## Triticum aestivum Xip-R1 – Xylanase inhibitor [A7BJ77]

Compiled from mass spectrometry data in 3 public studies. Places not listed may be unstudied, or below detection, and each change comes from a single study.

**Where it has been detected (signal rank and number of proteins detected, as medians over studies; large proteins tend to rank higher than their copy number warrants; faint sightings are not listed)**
* root	no. 1200 of 6100 (1 study)
* sourdough (microbial community with Triticum aestivum)	no. 1300 of 2500 (1 study)

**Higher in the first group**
* leaves of hydroponically grown wheat seedlings (cultivar Leningradskaya 6) | drought (20% PEG-6000, 8 days) vs control | 1.4x (n=3)